# surA, Chaperone SurA in Yersinia pestis

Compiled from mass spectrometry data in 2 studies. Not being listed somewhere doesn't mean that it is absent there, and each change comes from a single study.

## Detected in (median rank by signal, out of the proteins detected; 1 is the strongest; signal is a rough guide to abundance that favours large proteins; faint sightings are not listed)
  flea proventriculus (Yersinia pestis with Xenopsylla cheopis) | no. 360 of 1300 (1 study)
  cultured cells | no. 860 of 1600 (1 study)

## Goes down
  hdfR deletion vs wild type, grown at 21 °C, in Yersinia pestis KIM10+ grown in LB broth at 21 °C to mid-exponential phase: 1.6-fold (n=5)
  hdfR deletion vs wild type, grown at 37 °C, in Yersinia pestis KIM10+ grown in LB broth at 37 °C to mid-exponential phase: 1.8-fold (n=5)